**GF14E – 14-3-3-like protein GF14-E, Oryza sativa**

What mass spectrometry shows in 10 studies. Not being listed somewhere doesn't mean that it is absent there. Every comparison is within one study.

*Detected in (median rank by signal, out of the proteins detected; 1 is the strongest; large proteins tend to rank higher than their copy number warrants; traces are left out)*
seed | rank 95 of 6000 (1 study)
leaf | rank 300 of 6800 (6 studies, 48 to 3500)
seedling | rank 330 of 4200 (1 study)
cultured cells | rank 310 of 1900 (1 study)
shoot (Oryza sativa with Rhizoctonia solani) | rank 500 of 4300 (1 study)
shoot | rank 520 of 4300 (1 study)
leaf (Oryza sativa with Schizotetranychus oryzae) | rank 310 of 510 (1 study)

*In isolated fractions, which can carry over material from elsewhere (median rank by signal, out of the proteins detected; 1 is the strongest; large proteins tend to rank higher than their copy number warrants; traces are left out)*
mature grain, starch granules | rank 160 of 1200 (1 study)
shoot, extracellular vesicles | rank 430 of 3900 (1 study)
shoot, extracellular vesicles (Oryza sativa with Rhizoctonia solani) | rank 460 of 3300 (1 study)

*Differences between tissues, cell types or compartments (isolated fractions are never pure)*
Oryza sativa | seed vs leaf | 5.1x higher (n=3)